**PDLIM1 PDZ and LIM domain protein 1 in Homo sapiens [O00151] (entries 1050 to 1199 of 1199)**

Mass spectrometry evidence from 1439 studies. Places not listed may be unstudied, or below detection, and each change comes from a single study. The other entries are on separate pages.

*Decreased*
- ONECUT2 induction with doxycycline vs uninduced, in human NCI-H510 small cell lung cancer cells with doxycycline-inducible ONECUT2: 1.6-fold (n=4)
- neural progenitor cells vs pluripotent stem cells, in neural progenitor cells differentiated from human induced pluripotent stem cells vs human induced pluripotent stem cells: 3.9-fold (n=6)
- day 21 neural stem cells vs day 0 iPSCs, in 3D neural stem cell spheroids derived from human SBAD2 iPSCs by neural induction vs human SBAD2 induced pluripotent stem cells: quantified only in hiPSC D0 (n=5)
- day 59 duct-like organoids vs day 13 pancreatic progenitors, in pancreatic cells differentiated in vitro from human embryonic stem cell line HUES8: 1.6-fold (n=3)
- long-term zinc treatment vs untreated, in human PC-3 prostate cancer cells: 1.9-fold (n=3)
- prostate cancer (all five grades pooled) vs benign prostatic hyperplasia, in prostate tissue from men after radical prostatectomy: 1.9-fold (n=5)
- hypoxia (1% O2, 24 h) vs normoxia (20% O2, 24 h), in primary proximal tubular epithelial cells cultured from human kidney: 1.4-fold (n=3)
- day 8 vs day 0 of neuronal induction, 2D culture, in human ReNcell neural stem cells differentiated into neurons: 1.6-fold (n=2)
- day 18 vs day 0 of neuronal induction, 2D culture, in human ReNcell neural stem cells differentiated into neurons: 2.3-fold (n=2)
- day 3 vs day 0 of neuronal induction, 3D culture, in human ReNcell neural stem cells differentiated into neurons: 1.5-fold (n=2)
- day 8 vs day 0 of neuronal induction, 3D culture, in human ReNcell neural stem cells differentiated into neurons: 1.6-fold (n=2)
- day 18 vs day 0 of neuronal induction, 3D culture, in human ReNcell neural stem cells differentiated into neurons: 2.5-fold (n=2)
- differentiated vs undifferentiated, wild type, in human SH-SY5Y neuroblastoma cells: 3.9-fold (n=3)
- ST8Sia2 siRNA silencing vs transfection reagent alone, both infected with T. cruzi, in human SH-SY5Y neuroblastoma cells infected with Trypanosoma cruzi: 1.5-fold (n=3)
- retinoic acid in 10% FBS for 6 days vs undifferentiated, in human SH-SY5Y neuroblastoma cells: 2.1-fold (n=3)
- retinoic acid in 3% FBS for 6 days vs undifferentiated, in human SH-SY5Y neuroblastoma cells: 2.6-fold (n=3)
- retinoic acid then retinoic acid plus TPA in 3% FBS for 6 days vs undifferentiated, in human SH-SY5Y neuroblastoma cells: 2-fold (n=3)
- 2 days after wounding vs 1 day after wounding, in full-thickness skin biopsies from leg wounds of healthy older adults: 1.5-fold (n=14)
- MPP8 knockout vs non-targeting control, in human SK-N-BE2 neuroblastoma cells expressing Cas9: 1.8-fold (n=3)
- PRDX6 knockout vs wild type, in human SNU475 hepatocarcinoma cells: 2.1-fold (n=4)
- periprosthetic joint infection vs non-infectious arthroplasty failure, in sonicate fluid from arthroplasty components removed at revision surgery from people: 2.4-fold (n=24)
- 4 days vs 0 min of differentiation, in human pluripotent stem cells differentiating into cerebral organoids: 1.6-fold (n=4)
- 8 days vs 0 min of differentiation, in human pluripotent stem cells differentiating into cerebral organoids: 1.8-fold (n=4)
- FGF7 for 72 h vs untreated, wild type, in human T47D breast cancer cells: 1.8-fold (n=3)
- day 90 vs day 60, in intact dorsal forebrain-enriched telencephalic organoids grown from human H9 embryonic stem cells: 1.3-fold (n=3)
- TNF plus cycloheximide (24 h) vs before treatment, in culture supernatant of human THP-1 cells: 1.7-fold (n=4)
- PMA-differentiated M0 macrophages vs undifferentiated THP-1 monocytes, in PMA-differentiated human THP-1 macrophages vs human THP-1 cells: 7.3-fold (n=3)
- 1 mM glyoxal (48 h) vs untreated, in primary human umbilical vein endothelial cells (HUVEC): 1.8-fold (n=4)
- 1 mM glyoxal (48 h) vs untreated, in primary human umbilical vein endothelial cells (HUVEC) cultured in vitro: 1.6-fold (n=4)
- TBXT-inhibiting DARPin D4 vs control DARPin E3_5, both with non-targeting sgRNA, in human UM-Chor1 chordoma cells expressing Cas9: 2.6-fold (n=3)
- TBXT-inhibiting DARPin D4 vs control DARPin E3_5, both with IGFBP3 knockout, in human UM-Chor1 chordoma cells expressing Cas9: 2.2-fold (n=3)
- 100 mM ethanol for 48 h vs untreated, in human VL-17A cells (HepG2 derivative overexpressing alcohol dehydrogenase and CYP2E1): 1.5-fold (n=5)
- TA shRNA knockdown vs no knockdown, both with doxycycline for 9 days, in human WaGa Merkel cell carcinoma cells: 3.1-fold (n=3)
- TA shRNA knockdown vs wild type (10 days), in human WaGa Merkel cell carcinoma cells: 2.2-fold (n=3)
- etoposide-resistant WERI-ETOR vs parental WERI-RB1, in human WERI-RB1 retinoblastoma cells: 2.1-fold (n=5)

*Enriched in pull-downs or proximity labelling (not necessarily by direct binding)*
- CAR-BirA BioID vs control construct, in streptavidin pull-downs from human 16HBE bronchial epithelial cells: quantified only in CAR-BirA (n=4)
- p62 pull-down vs IgG control, untreated cells, in anti-p62 immunoprecipitates from human A549 cells vs IgG control immunoprecipitates from human A549 cells: 3.6-fold (n=4)
- FLAG-PLIN5 pull-down vs FLAG-β-Gal pull-down, in anti-FLAG pull-downs from human AC16 cardiomyocytes: quantified only in PLIN5 wt IP (n=3)
- FLAG-PLIN5(Δ461-463) pull-down vs FLAG-β-Gal pull-down, in anti-FLAG pull-downs from human AC16 cardiomyocytes: quantified only in PLIN5 Δ461-463 IP (n=3)
- PLIN1-APEX2 labeling vs negative control without H2O2, both with forskolin, in neutravidin pull-downs of biotinylated proteins from human adipocytes differentiated in culture from adipose-derived progenitor cells: quantified only in PLIN1 Fsk (n=3)
- APEX-KCNK3 pull-down vs YFP or empty-vector control, in streptavidin pull-downs of biotinylated proteins from human cells expressing APEX constructs: quantified only in APEX-KCNK3 (n=3)
- biotin labeling vs no biotin, both after bafilomycin A1 pretreatment, in streptavidin pull-downs from human cells expressing miniTurbo-OPTN-GFP: 11-fold (n=4)
- Ub-ADPr probe pull-down vs Ub75 control probe, without H2O2, in streptavidin pull-downs of biotinylated ubiquitin probes from human cell lysate: quantified only in Ub-ADPr no H2O2 (n=3)
- TurboID-PARP7 pull-down vs parental cells without TurboID, in streptavidin pull-downs of biotinylated proteins from human HAP1 cells: quantified only in TurboID-PARP7 (n=3)
- BirA*-FLAG-HDLBP induced (doxycycline) vs uninduced, both with biotin, in streptavidin pull-downs of biotinylated proteins from human HEK293 Flp-In T-REx cells carrying BirA*-FLAG-HDLBP: quantified only in HDLBP BioID (n=2)
- TurboID-CFTR WT pull-down vs non-transfected cells, in streptavidin pull-downs of biotinylated proteins from human HEK293 cells: quantified only in TurboID-CFTR WT (n=4)
- HA-miniTurboID-DPP9 pull-down vs DPP9 knockout cells without bait, in streptavidin pull-downs of biotinylated proteins from human HEK293 DPP9 knockout Flp-In T-REx cells: quantified only in mTB-DPP9 bait (n=3)
- HA-miniTurboID-DPP9 S730A pull-down vs cells without bait, both with thapsigargin, in streptavidin pull-downs of biotinylated proteins from human HEK293 DPP9 knockout Flp-In T-REx cells: 53-fold (n=2)
- 1 uM Rabazi probe vs 1 uM rabeprazole without azide, in probe-labelling pull-downs from human HEK293 MSR cells: 2.8-fold (n=3)
- 10 uM Rabazi probe vs 10 uM rabeprazole without azide, in probe-labelling pull-downs from human HEK293 MSR cells: 10-fold (n=3)
- APEX2-SEC13 vs APEX2 alone, in parental cells, in human 293T cells expressing APEX2 alone or APEX2-tagged ER exit site components: quantified only in PAR SEC13 (n=4)
- APEX2-SEC23B vs APEX2 alone, in parental cells, in human 293T cells expressing APEX2 alone or APEX2-tagged ER exit site components: quantified only in PAR SEC23B (n=4)
- APEX2-SEC24A vs APEX2 alone, in parental cells, in human 293T cells expressing APEX2 alone or APEX2-tagged ER exit site components: quantified only in PAR SEC24A (n=4)
- wild-type SNX17 C-terminal peptide pull-down vs L470G mutant peptide pull-down, in anti-streptavidin peptide pull-downs from human HEK293T cell lysate: 190-fold (n=3)
- split TurboID tau repeat domain proximity labeling vs mock transfection, in streptavidin pull-downs of biotinylated proteins from human HEK293T cells: quantified only in split TurboID TauRD (n=6)
- Kv1.3-TurboID fusion pull-down vs non-TurboID control pull-down, in streptavidin pull-downs of biotinylated proteins from human Jurkat T cells: quantified only in Kv1.3-TurboID (n=3)
- ERα BAR vs no-primary-antibody control, in BAR pull-downs from human MCF7 cells: 2.9-fold (n=3)
- DeltaPX-Tks5-BirA* pull-down vs BirA* alone pull-down, in avidin pull-downs of biotinylated proteins from human MDA-MB-231 breast cancer cells stably expressing BirA* fusions, grown on gelatin with biotin: 3.6-fold (n=2)
- IFNAR2-TurboID vs Lyn11-GFP-TurboID, no IFN-α2, in streptavidin pull-downs of biotinylated proteins from human MRC-5/hTERT lung fibroblasts expressing TurboID fusions: 2-fold (n=3)
- IFNAR2-TurboID vs Lyn11-GFP-TurboID, both with IFN-α2 for 20 min, in streptavidin pull-downs of biotinylated proteins from human MRC-5/hTERT lung fibroblasts expressing TurboID fusions: 5.2-fold (n=3)
- MFN2 pull-down vs IgG control pull-down, in wild-type cells, in anti-MFN2 immunoprecipitations from human MShef11 embryonic stem cells vs anti-IgG control immunoprecipitations from human MShef11 embryonic stem cells: 3.2-fold (n=3)
- 673A-Ald probe pull-down vs DMSO no-probe control, in streptavidin pull-downs from human cells with doxycycline-induced NRAS Q61R expression after 14 days of senescence induction: quantified only in 673A-Ald probe (n=4)
- PPP4R3A-Venus vs Venus alone, V5-CT45 cells, untreated, in affinity purifications from human OVCAR5 cells: quantified only in CT45 R3A (n=3)
- APEX2-CCNF biotinylation with biotin-phenol vs without biotin-phenol, in streptavidin pull-downs from human SH-SY5Y cells stably expressing myc-APEX2-CCNF: quantified only in with biotin-phenol (n=3)
- anti-TBC1D4 pull-down (basal) vs control IgG, in anti-TBC1D4 immunoprecipitates from human skeletal muscle: quantified only in Basal (n=4)
- anti-TBC1D4 pull-down (insulin-stimulated) vs control IgG, in anti-TBC1D4 immunoprecipitates from human skeletal muscle: quantified only in Insulin (n=4)
- FRS2-APEX2 pull-down vs FRS2-mNeonGreen no-APEX control, in serum-free medium, in streptavidin pull-downs of biotin-phenol-labeled proteins from human UW228 medulloblastoma cells expressing FRS2 fusions: quantified only in APEX2 serum-free (n=3)

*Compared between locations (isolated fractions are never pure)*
- embryonal carcinoma cells vs foreskin fibroblasts, in Homo sapiens: 3.3-fold higher (n=3)
- late vs early endosomes, infected without amphotericin B, in Homo sapiens A549 cells: 1.9-fold lower (n=3)
- primary adipocytes vs stromal vascular fraction, in Homo sapiens: 2.1-fold lower (n=7)
- anion exchange late peak vs protein extract, in guanidine-HCl extracts of thoracic aortic aneurysm tissue from patients: 3-fold lower (n=3)
- anion exchange early peak vs protein extract, in guanidine-HCl extracts of thoracic aortic aneurysm tissue from patients: 1.8-fold lower (n=3)
- heparin cation exchange peak vs protein extract, in guanidine-HCl extracts of thoracic aortic aneurysm tissue from patients: 1.7-fold lower (n=4)
- blood outgrowth endothelial cells vs umbilical vein endothelial cells, both untreated, in Homo sapiens: 1.7-fold higher (n=3)
- immune-enriched vs tumor-enriched cellular neighborhood, in archival FFPE triple-negative breast cancer tissue, laser-microdissected cellular neighborhoods: 2.2-fold lower (n=4)
- nucleus vs cytosol, resting cells, in Homo sapiens CD4+ T cells: 2.4-fold lower (n=3)
- membrane/organelle fraction vs cytosol, resting cells, in Homo sapiens CD4+ T cells: 2.5-fold lower (n=3)
- CD8+ T cells vs B cells, in Homo sapiens: quantified only in B cells (n=4)
- isolated cerebral vessels vs bulk cortical tissue, in cortical brain tissue of healthy adult humans: 7.4-fold higher (n=4)
- cortical plate vs ventricular zone, in microdissected layers of human developing neocortex: 5.4-fold lower (n=4, technical repeats)
- nucleus vs cytoplasm in mock-infected cells, in Homo sapiens cultured cells: 3.9-fold lower (n=4)
- embryonic stem cells vs foreskin fibroblasts, in Homo sapiens: 14-fold higher (n=3)
- fibroblasts vs embryonic stem cells, in Homo sapiens: 1.9-fold lower (n=3)
- foreskin fibroblasts vs HS980 embryonic stem cells, in Homo sapiens: 1.4-fold lower (n=3)
- nuclear vs cytoplasmic fraction, mock-infected, in Homo sapiens foreskin fibroblasts: 5.9-fold lower (n=3)
- tumor cell regions vs cancer-associated fibroblast regions, in Homo sapiens: 1.6-fold lower (n=3)
- nuclear fraction vs cytoplasmic fraction, in Homo sapiens HEK293F cells: 3.2-fold lower (n=4)
- microsomes vs cell lysate, in human HEK293T cells expressing cleavable epitope-tagged SEC61b: 1.4-fold lower (n=3)
- HT-29 cells vs iPSCs, in Homo sapiens: 1.4-fold lower (n=3)
- Huh-7 Lunet hepatoma cells vs HEK293 cells, in Homo sapiens: 2.1-fold higher (n=4)
- HUVECs vs iPSCs, in Homo sapiens: 2.5-fold higher (n=3)
- KURAMOCHI vs OVSAHO cells, in Homo sapiens: 14-fold higher (n=6)
- KURAMOCHI vs NIHOVCAR3 cells, in Homo sapiens: 1.8-fold higher (n=6)
- KURAMOCHI vs CAOV3 cells, in Homo sapiens: 1.7-fold higher (n=6)
- liver sinusoidal endothelial cells vs hepatocytes, in Homo sapiens: 5-fold higher (n=3)
- PC3 vs 22RV1 cells, both vehicle controls in full medium, in Homo sapiens: 3.4-fold higher (n=2)
- RKO cells vs iPSCs, in Homo sapiens: 11-fold lower (n=3)
- RS4;11 B-ALL cells vs EBV B lymphoblastoid cells, in Homo sapiens cell surface: 3.8-fold lower (n=3)
- SCC-25 cells vs HSC-6 cells, in Homo sapiens: 13-fold higher (n=3)
- type II vs type I fibers, before training, in Homo sapiens skeletal muscle: 12-fold lower (n=12)
- type II vs type I fibers, before training, in Homo sapiens skeletal muscle: 10-fold lower (n=12)
- fibroblast-like synoviocytes vs mesenchymal stromal cells, in Homo sapiens: 8-fold lower (n=5)
- extruded nanovesicles vs whole cell lysate, in Homo sapiens trophectoderm stem cells: 4.8-fold lower (n=5)
- extracellular vesicles vs whole cell lysate, in Homo sapiens trophectoderm stem cells: 3.2-fold lower (n=6)
- type 2 vs type 1 fibres, before training, in Homo sapiens: 3.9-fold lower (n=5)

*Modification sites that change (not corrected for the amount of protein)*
- K198 acetylation (O00151): HDAC3 knockout with catalytically inactive HDAC3 vs wild type, in human HAP1 cells: 1.4-fold lower (n=3)
- K241 acetylation (O00151): HDAC3 knockout with catalytically inactive HDAC3 vs wild type, in human HAP1 cells: 1.9-fold lower (n=3)
- K246 acetylation (O00151): HDAC3 knockout with catalytically inactive HDAC3 vs wild type, in human HAP1 cells: 1.3-fold lower (n=3)
- K294 acetylation (O00151): HDAC3 knockout with catalytically inactive HDAC3 vs wild type, in human HAP1 cells: 1.5-fold lower (n=3)
- K309 ubiquitylation (GlyGly on lysine) (O00151): atrial fibrillation vs sinus rhythm, in left atrial appendage tissue of patients undergoing cardiac valve surgery: 1.6-fold higher (n=3)
- S118 phosphorylation (O00151): CRP-XL (10 µg/ml, 5 min) vs resting, in washed blood platelets from healthy adult volunteers: 2.2-fold higher (n=5)
- S118 phosphorylation (O00151): 10% serum (10 min) vs untreated, in human cardiac myocytes (HCM) in culture: 2.3-fold higher (n=4)
- S118 phosphorylation (O00151): 10% serum (10 min) vs untreated, in human HaCaT cells: 1.9-fold higher (n=4)
- S118 phosphorylation (O00151): 10% serum (10 min) vs untreated, in human HepG2 cells: 1.8-fold higher (n=4)
- S130 phosphorylation (O00151): hypoxia and glucose deprivation vs normoxia and glucose-replete, in human 5637 bladder cancer cells: 4.6-fold lower (n=3)
- S130 phosphorylation (O00151): HBSS starvation (1 h) vs fed DMEM, in human A549 cells: 1.9-fold lower (n=6)
- S130 phosphorylation (O00151): 30 min anti-IgM stimulation vs unstimulated, both with DMSO solvent, in human BL-2 Burkitt lymphoma cells: 1.8-fold lower (n=2)
- S130 phosphorylation (O00151): osimertinib-resistant AZR4 vs sensitive parental, both treated with 50 nM osimertinib for 1 h, in human H1975 lung adenocarcinoma cells: 1.6-fold lower (n=3)
- S130 phosphorylation (O00151): Salmonella infection (30 min) vs uninfected, in human HCT116 cells: 1.9-fold lower (n=3)
- S130 phosphorylation (O00151): Salmonella infection (2 h) vs uninfected, in human HCT116 cells: 3-fold lower (n=3)
- S130 phosphorylation (O00151): cisplatin for 24 h vs untreated, V5 control cells, in human OVCAR5 ovarian cancer cells: 1.8-fold lower (n=4)
- S130 phosphorylation (O00151): kinase-dead DYRK1A(K188R)-SFB vs wild-type DYRK1A-SFB overexpression, in human RPE-1 retinal pigment epithelial cells: 1.4-fold higher (n=4)
- S130 phosphorylation (O00151): LB-100 (4 µM, 12 h) vs untreated, in human SW-480 colorectal adenocarcinoma cells: 3.2-fold higher (n=4)
- S187 phosphorylation (O00151): 10% serum (10 min) vs untreated, in human DLD-1 cells: 5.3-fold lower (n=4)
- S187 phosphorylation (O00151): 10% serum (10 min) vs untreated, in human HaCaT cells: 9.8-fold higher (n=4)
- S215 phosphorylation (O00151): 10% serum (10 min) vs untreated, in human ML-1 cells: 1.9-fold lower (n=4)
- S90 phosphorylation (O00151): hypoxia and glucose deprivation vs normoxia and glucose-replete, in human 5637 bladder cancer cells: 2.4-fold lower (n=3)
- S90 phosphorylation (O00151): CRP-XL (10 µg/ml, 5 min) vs resting, in washed blood platelets from healthy adult volunteers: 1.6-fold higher (n=5)
- S90 phosphorylation (O00151): 10% serum (10 min) vs untreated, in human cardiac myocytes (HCM) in culture: 2.7-fold higher (n=4)
- S90 phosphorylation (O00151): 10% serum (10 min) vs untreated, in human DLD-1 cells: 1.6-fold higher (n=4)
- S90 phosphorylation (O00151): cardiac progenitor cell EVs (30 min) vs PBS, in human HMEC-1 microvascular endothelial cells: 1.6-fold lower (n=3)
- S90 phosphorylation (O00151): MRTX1257 (24 h) vs DMSO, in human MIA PaCa-2 pancreatic cancer cells: 1.9-fold lower (n=4)
- S90 phosphorylation (O00151): DYRK1B-SFB overexpression (doxycycline, 36 h) vs DYRK1B control line, in human RPE1 epithelial cells: 1.8-fold higher (n=2)
- S90 phosphorylation (O00151): DYRK1A(WT)-SFB overexpression vs parental, in human RPE-1 retinal pigment epithelial cells: 2.2-fold higher (n=4)
- S90 phosphorylation (O00151): kinase-dead DYRK1A(K188R)-SFB vs wild-type DYRK1A-SFB overexpression, in human RPE-1 retinal pigment epithelial cells: 1.6-fold lower (n=4)
- S90 phosphorylation (O00151): 2 µM rosiglitazone vs solvent control, in differentiated human SGBS adipocytes at day 12: 2.3-fold lower (n=4)
- S90 phosphorylation (O00151): LB-100 (4 µM, 12 h) vs untreated, in human SW-480 colorectal adenocarcinoma cells: 1.9-fold higher (n=4)
- S90 phosphorylation (O00151): hypoxia and glucose deprivation vs normoxia and glucose-replete, in human T24 bladder cancer cells: 2.2-fold lower (n=3)
- T128 phosphorylation (O00151): 30 min anti-IgM stimulation vs unstimulated, both with DMSO solvent, in human BL-2 Burkitt lymphoma cells: 2.4-fold lower (n=2)
- T128 phosphorylation (O00151): 8 days vs 0 min of differentiation, in human pluripotent stem cells differentiating into cerebral organoids: 2.5-fold lower (n=4)
- T291 phosphorylation (O00151): 10% serum (10 min) vs untreated, in human ML-1 cells: 6.9-fold lower (n=4)
- Y151 phosphotyrosine (O00151): CRP-XL (10 µg/ml, 5 min) vs resting, in washed blood platelets from healthy adult volunteers: 1.6-fold higher (n=5)
- Y151 tyrosine phosphorylation (O00151): 3-IB-PP1 (15 min) vs DMSO, in human TMD8 B-cell lymphoma cells expressing analog-sensitive CSK-T266G: 1.6-fold higher (n=2)
- Y197 tyrosine phosphorylation (O00151): 3-IB-PP1 (120 min) vs DMSO, in human TMD8 B-cell lymphoma cells expressing analog-sensitive CSK-T266G: 1.5-fold lower (n=2)
- Y306 phosphotyrosine (O00151): pirtobrutinib vs DMSO in BTK L528W cells, in human TMD8 lymphoma cells expressing BTK: 3-fold lower (n=3)
- Y321 phosphorylation (O00151): 30 min anti-IgM stimulation vs unstimulated, both with DMSO solvent, in human BL-2 Burkitt lymphoma cells: 2.2-fold higher (n=2)
- Y321 phosphotyrosine (O00151): CRP-XL (10 µg/ml, 5 min) vs resting, in washed blood platelets from healthy adult volunteers: 4.3-fold higher (n=5)
- Y321 phosphotyrosine (O00151): BTK L528W vs wild-type BTK, both DMSO-treated, in human TMD8 lymphoma cells expressing BTK: 1.4-fold higher (n=2)
- Y321 phosphotyrosine (O00151): pirtobrutinib vs DMSO in wild-type BTK cells, in human TMD8 lymphoma cells expressing BTK: 1.8-fold higher (n=2)
- Y321 phosphotyrosine (O00151): pirtobrutinib vs DMSO in BTK L528W cells, in human TMD8 lymphoma cells expressing BTK: 1.6-fold higher (n=3)